== Zymomonas mobilis ZMO1350 – Molybdopterin binding domain protein ==

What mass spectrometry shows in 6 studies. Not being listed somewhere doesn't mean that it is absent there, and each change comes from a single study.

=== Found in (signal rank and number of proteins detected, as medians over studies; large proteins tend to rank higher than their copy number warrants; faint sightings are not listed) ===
cultured cells — rank 520 of 1500 (6 studies, 450 to 790)

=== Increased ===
cell pellets of Zymomonas mobilis ZM4 expressing Caulobacter crescentus glycosyl hydrolase GH3 | cellobiose-adapted growth vs glucose growth | 2-fold (n=3)
extracellular fraction (culture supernatant) of Zymomonas mobilis ZM4 expressing Caulobacter crescentus glycosyl hydrolase GH3 | cellobiose-adapted growth vs glucose growth | 1.6-fold (n=3)
anaerobic minimal-medium cultures of Zymomonas mobilis ZM4 grown on glucose | 6 h vs first sample during ammonium-limited shift to N2 fixation | 2.1-fold (n=3)
Zymomonas mobilis ZM4 cultures grown anaerobically | 25% hydrolysate vs minimal medium | 2.3-fold (n=3)
Zymomonas mobilis ZM4 cultures grown anaerobically | 50% hydrolysate vs minimal medium | 2-fold (n=3)
Zymomonas mobilis ZM4 cultures grown anaerobically | 100% hydrolysate vs minimal medium | 2-fold (n=3)
Zymomonas mobilis ZM4 cultures grown anaerobically | 0.1 M isobutanol vs untreated minimal medium | 1.5-fold (n=4)
Zymomonas mobilis ZM4 cultures grown anaerobically | 0.15 M isobutanol vs untreated minimal medium | 2.5-fold (n=4)